## Q43261 – Histone H2B.3 in Zea mays

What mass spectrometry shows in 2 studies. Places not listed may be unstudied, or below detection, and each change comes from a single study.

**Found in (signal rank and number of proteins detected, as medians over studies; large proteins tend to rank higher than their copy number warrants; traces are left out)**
- embryo — #490 of 1700 (1 study)
- callus — #890 of 1400 (1 study)

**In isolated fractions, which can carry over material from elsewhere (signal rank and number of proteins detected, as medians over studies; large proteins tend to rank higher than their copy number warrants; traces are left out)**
- root, soluble fraction — #81 of 1100 (1 study)